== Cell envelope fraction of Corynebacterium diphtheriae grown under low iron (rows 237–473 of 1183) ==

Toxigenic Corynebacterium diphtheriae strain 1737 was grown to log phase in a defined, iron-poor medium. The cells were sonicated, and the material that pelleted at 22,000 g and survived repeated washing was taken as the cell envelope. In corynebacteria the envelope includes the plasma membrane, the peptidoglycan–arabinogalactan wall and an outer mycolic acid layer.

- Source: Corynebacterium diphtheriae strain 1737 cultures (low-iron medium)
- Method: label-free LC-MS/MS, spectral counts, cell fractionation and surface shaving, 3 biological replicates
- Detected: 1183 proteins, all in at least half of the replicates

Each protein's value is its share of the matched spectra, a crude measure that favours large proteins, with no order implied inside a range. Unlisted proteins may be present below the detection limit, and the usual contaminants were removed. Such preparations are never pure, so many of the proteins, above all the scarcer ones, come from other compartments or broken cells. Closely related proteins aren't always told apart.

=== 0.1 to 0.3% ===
ackA (Acetate kinase); ahcY (Adenosylhomocysteinase); atpG (ATP synthase gamma chain); cobT (Nicotinate-nucleotide--dimethylbenzimidazole phosphoribosyltransferase); dapA (4-hydroxy-tetrahydrodipicolinate synthase); DIP0061 (Putative cation-transporting ATPase); DIP0118 (Putative dehydrogenase); DIP0410 (Putative phosphoglycerate mutase); DIP0717 (Putative ATP-dependent RNA helicase).
DIP0854 (Putative two component system response regulator); DIP0989 (Putative hydrolase); DIP1102 (DUF262 domain-containing protein); DIP1155 (Putative stress related protein); DIP1157 (DoxX family protein); DIP1177 (Tetratricopeptide repeat protein); DIP1183 (Putative membrane protein); DIP1263 (Putative lipoprotein); DIP1321 (SAM_MT_RSMB_NOP domain-containing protein).
DIP1363 (Putative isomerase); DIP1615 (Non-specific serine/threonine protein kinase); DIP1880 (Putative exported protein); DIP2093 (Putative Sdr-family related adhesin); DIP2160 (Modular polyketide synthase); DIP2194 (Putative secreted antigen); DIP2265 (Coil containing protein); DIP2314 (Site-specific DNA-methyltransferase (adenine-specific)); engA (GTPase Der).
ffh (Signal recognition particle protein); folD (Bifunctional protein FolD); ftsY (Signal recognition particle receptor FtsY); galE (UDP-glucose 4-epimerase); galK (Galactokinase); glmU (Bifunctional protein GlmU); gltX (Glutamate--tRNA ligase); hemL (Glutamate-1-semialdehyde 2,1-aminomutase); mdh (Malate dehydrogenase).
metG (Methionine--tRNA ligase); mqo (Probable malate:quinone oxidoreductase); murC (UDP-N-acetylmuramate--L-alanine ligase); nrdF2 (Ribonucleoside-diphosphate reductase); ppiA (Peptidyl-prolyl cis-trans isomerase); prfC (Peptide chain release factor 3); purM (Phosphoribosylformylglycinamidine cyclo-ligase); recA (Protein RecA); rplF (Large ribosomal subunit protein uL6).
rpsL (Small ribosomal subunit protein uS12); sigA (RNA polymerase sigma factor SigA); slpA (Surface layer protein A); tig (Trigger factor); trhO (tRNA uridine(34) hydroxylase); tsf (Elongation factor Ts); uvrA (UvrABC system protein A); uvrA2 (Putative excinuclease ABC subunit A2).

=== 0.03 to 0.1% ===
ag84 (Cell wall synthesis protein Wag31); arc (AAA ATPase forming ring-shaped complexes); aroB (3-dehydroquinate synthase); aroH (Phospho-2-dehydro-3-deoxyheptonate aldolase); asnB (Putative asparagine synthetase); betA (Choline dehydrogenase); carA (Carbamoyl phosphate synthase small chain); clpP1 (ATP-dependent Clp protease proteolytic subunit 1); cmk (Cytidylate kinase); cobH (Precorrin-8X methylmutase); cobIJ (Putative bifunctional cobalamin biosynthesis protein); ctaD (Cytochrome c oxidase subunit 1); cysS (Cysteine--tRNA ligase); dapD (2,3,4,5-tetrahydropyridine-2,6-dicarboxylate N-succinyltransferase); dapF (Diaminopimelate epimerase); dcuA (Anaerobic C4-dicarboxylate transporter); ddl (D-alanine--D-alanine ligase); DIP0021 (Putative solute-binding lipoprotein); DIP0124 (Putative membrane protein).
DIP0153 (Mak_N_cap domain-containing protein); DIP0159 (Putative transferase); DIP0170 (Putative membrane protein); DIP0257 (Aminotransferase); DIP0274 (Putative mutase); DIP0303 (Putative transcription regulator); DIP0309 (Putative membrane protein); DIP0358 (Putative CoA-ligase); DIP0379 (Pyruvate formate-lyase-activating enzyme); DIP0387 (Putative ligase); DIP0397 (Putative secreted protein); DIP0439 (Putative membrane protein); DIP0483 (Putative secreted protein); DIP0485 (Putative ABC transport system integral membrane protein); DIP0493 (Putative bifunctional molybdopterim biosynthesis protein); DIP0496 (Putative molybdate binding protein (Partial)); DIP0506 (Molybdopterin molybdenumtransferase); DIP0519 (N-acylglucosamine-6-phosphate 2-epimerase); DIP0535 (Putative sugar ABC transport system membrane protein).
DIP0570 (Uncharacterized transporter DIP0570); DIP0581 (IMPDH domain-containing protein); DIP0611 (Putative ABC transport system secreted protein); DIP0638 (Adenosine deaminase); DIP0656 (Putative transcriptional regulatory protein); DIP0680 (LytR family transcriptional regulator); DIP0687 (Putative phosphomannomutase); DIP0689 (Mannose-6-phosphate isomerase); DIP0703 (Putative oxidoreductase); DIP0729 (Hydrolase); DIP0730 (Endopeptidase La); DIP0749 (Cell division protein FtsX); DIP0780 (Putative membrane protein); DIP0788 (Putative oxidoreductase); DIP0877 (Putative ABC transport system ATP-binding protein); DIP0885 (Putative hydrolase); DIP0886 (Uncharacterized protein); DIP0892 (Glyceraldehyde-3-phosphate dehydrogenase); DIP0919 (Septum formation initiator family protein).
DIP0970 (Putative secreted protein); DIP0974 (Putative aminotransferase); DIP0988 (Putative macrolide resistance protein); DIP0997 (Iron-sulfur cluster carrier protein); DIP1043 (YrdC-like domain-containing protein); DIP1059 (Putative iron-siderophore uptake system ATP-binding component); DIP1076 (Putative DNA polymerase); DIP1090 (Putative aldo/keto-reductase family protein); DIP1184 (Putative secreted protein); DIP1195 (Pseudouridine synthase); DIP1211 (Putative membrane protein); DIP1212 (Putative RNA helicase); DIP1247 (Proteasome accessory factor PafA2); DIP1249 (tRNA (adenine(58)-N(1))-methyltransferase TrmI); DIP1289 (Putative ABC transport system ATP-binding protein); DIP1305 (Oxppcycle protein OpcA); DIP1313 (Nucleotide-binding protein DIP1313); DIP1356 (Putative membrane protein); DIP1378 (Probable transcriptional regulatory protein DIP1378).
DIP1398 (Uncharacterized RNA methyltransferase DIP1398); DIP1408 (Helicase ATP-binding domain-containing protein); DIP1423 (Putative ATP-dependent helicase); DIP1455 (PspA/IM30 family protein); DIP1461 (Putative cell division protein); DIP1489 (Putative cobalamin adenosyltransferase); DIP1539 (Uncharacterized protein); DIP1546 (DivIVA domain-containing protein); DIP1596 (Putative cell division protein); DIP1632 (Putative membrane protein); DIP1651 (SMI1_KNR4 domain-containing protein); DIP1678 (RNase H type-1 domain-containing protein); DIP1680 (GTP cyclohydrolase 1 type 2 homolog); DIP1693 (Putative N-acetylglucosamine related protein); DIP1743 (Putative ABC transport system ATP-binding protein); DIP1785 (Mur ligase family protein); DIP1842 (Putative membrane protein); DIP1886 (Putative ABC transport system ATP-binding protein); DIP1889 (Putative transcriptional regulator).
DIP1926 (Putative prolyl oligopeptidase); DIP1936 (Putative two component system response regulator protein); DIP1970 (SpoU rRNA Methylase family protein); DIP1984 (Septicolysin); DIP1991 (Putative membrane protein); DIP1995 (Putative membrane protein); DIP2037 (Putative peptidase); DIP2057 (Putative phosphoribosylglycinamide formyltransferase); DIP2066 (Putative surface-anchored fimbrial associated protein); DIP2079 (Putative oxidoreductase); DIP2080 (Hydroxyacid dehydrogenase); DIP2098 (Putative secreted protein); DIP2125 (Putative ABC transport system, ATP-binding subunit); DIP2135 (Putative zinc-binding alcohol dehydrogenase); DIP2161 (Phenyloxazoline synthase MbtB); DIP2211 (Type I-E CRISPR-associated protein Cse1/CasA); DIP2250 (Putative membrane protein); DIP2253 (DUF5926 domain-containing protein); DIP2267 (Putative two component system response regulator protein).
DIP2335 (Putative dihydroxyacetone kinase sununit); DIP2346 (UPF0371 protein DIP2346); DIP2370 (Putative secreted protein); dnaE (DNA-directed DNA polymerase); dnaJ1 (Chaperone protein DnaJ 1); dnaJ2 (Chaperone protein DnaJ 2); dnaN (Beta sliding clamp); dxs (1-deoxy-D-xylulose-5-phosphate synthase); etfB (Electron transfer flavoprotein beta-subunit); fhs (Formate--tetrahydrofolate ligase); fmt (Methionyl-tRNA formyltransferase); gap (Glyceraldehyde-3-phosphate dehydrogenase); glmM (Phosphoglucosamine mutase); glnA2 (Glutamine synthetase); gpsA (Glycerol-3-phosphate dehydrogenase [NAD(P)+]); groES (Co-chaperonin GroES); hflX (GTPase HflX); hisA (1-(5-phosphoribosyl)-5-[(5-phosphoribosylamino)methylideneamino] imidazole-4-carboxamide isomerase); hisC (Histidinol-phosphate aminotransferase).
hisF (Imidazole glycerol phosphate synthase subunit HisF); HtaA (Putative membrane protein); ilvC (Ketol-acid reductoisomerase (NADP(+))); ilvE (Branched-chain-amino-acid aminotransferase); irp6C (ATP-binding protein Irp6C); lipA (Lipoyl synthase); lldP (L-lactate permease); lysS (Lysine--tRNA ligase); menB (1,4-dihydroxy-2-naphthoyl-CoA synthase); menC (o-succinylbenzoate synthase); menD (2-succinyl-5-enolpyruvyl-6-hydroxy-3-cyclohexene-1-carboxylate synthase); mfd (Transcription-repair-coupling factor); mmdA (Methylmalonyl-CoA decarboxylase, alpha-subunit); murG (UDP-N-acetylglucosamine--N-acetylmuramyl-(pentapeptide) pyrophosphoryl-undecaprenol N-acetylglucosamine transferase); nadK (NAD kinase); nagB (Glucosamine-6-phosphate deaminase); nrdF1 (Ribonucleoside-diphosphate reductase subunit beta); nusA (Transcription termination/antitermination protein NusA); nusG (Transcription termination/antitermination protein NusG).
obg (GTPase Obg); pat (Aromatic amino acid aminotransferase); pcrA (ATP-dependent DNA helicase); pdxY (Pyridoxal kinase PdxY); pfkA (ATP-dependent 6-phosphofructokinase); pknA (Non-specific serine/threonine protein kinase); ppgK (Polyphosphate glucokinase); ppm1 (Putative polyprenol phosphate mannosyl transferase 1); prfA (Peptide chain release factor 1); purA (Adenylosuccinate synthetase); purD (Phosphoribosylamine--glycine ligase); pycB (Pyruvate carboxylase subunit B); pyrH (Uridylate kinase); relA (GTP pyrophosphokinase); rph (Ribonuclease PH); rplK (Large ribosomal subunit protein uL11); rplM (Large ribosomal subunit protein uL13); rplN (Large ribosomal subunit protein uL14); rplY (Large ribosomal subunit protein bL25).
rpmB (Large ribosomal subunit protein bL28); rpmD (Large ribosomal subunit protein uL30); rpsF (Small ribosomal subunit protein bS6); rpsM (Small ribosomal subunit protein uS13); rsmH (Ribosomal RNA small subunit methyltransferase H); secD (Protein translocase subunit SecD); secF (Protein-export membrane protein SecF); sigB (RNA polymerase sigma factor SigB); thrB (Homoserine kinase); tyrS (Tyrosine--tRNA ligase); upp (Uracil phosphoribosyltransferase); uvrB (UvrABC system protein B); whiA (Probable cell division protein WhiA).